## CYP2A7 Cytochrome P450 2A7, Homo sapiens

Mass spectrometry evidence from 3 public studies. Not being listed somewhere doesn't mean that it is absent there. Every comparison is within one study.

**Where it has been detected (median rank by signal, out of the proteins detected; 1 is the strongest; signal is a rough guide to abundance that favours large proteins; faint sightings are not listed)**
- hepatocytes — no. 1700 of 4300 (2 studies, 100 to 3300)
- colon organoids — no. 4100 of 7500 (1 study)

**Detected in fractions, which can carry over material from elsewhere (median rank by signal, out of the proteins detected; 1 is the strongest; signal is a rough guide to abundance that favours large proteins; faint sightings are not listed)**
- liver, low-speed pellet — no. 100 of 3600 (1 study)